**Ferrochelatase (hemH) in Zymomonas mobilis [P57779]**

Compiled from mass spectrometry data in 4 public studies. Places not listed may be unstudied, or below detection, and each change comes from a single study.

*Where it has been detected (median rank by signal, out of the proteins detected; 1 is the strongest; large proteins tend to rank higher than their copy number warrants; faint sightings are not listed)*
* cultured cells  no. 980 of 1700 (1 study)

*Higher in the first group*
* minimal vs rich medium, anaerobic, growth phase [Zymomonas mobilis ZM4 cells grown in minimal medium with glucose vs Zymomonas mobilis ZM4 cells grown in rich medium with glucose]: 1.6× (n=3)

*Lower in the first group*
* lignocellulose-derived inhibitors vs none, mid-glucose phase [xylose-utilizing Zymomonas mobilis 2032 cells fermenting synthetic hydrolysate]: 1.7× (n=3)
* lignocellulose-derived inhibitors vs none, late-glucose phase [xylose-utilizing Zymomonas mobilis 2032 cells fermenting synthetic hydrolysate]: 1.6× (n=3)
* lignocellulose-derived inhibitors vs none, early-xylose phase [xylose-utilizing Zymomonas mobilis 2032 cells fermenting synthetic hydrolysate]: 1.6× (n=3)
* 50% hydrolysate vs minimal medium [Zymomonas mobilis ZM4 cultures grown anaerobically]: 1.9× (n=3)
* 100% hydrolysate vs minimal medium [Zymomonas mobilis ZM4 cultures grown anaerobically]: 1.9× (n=3)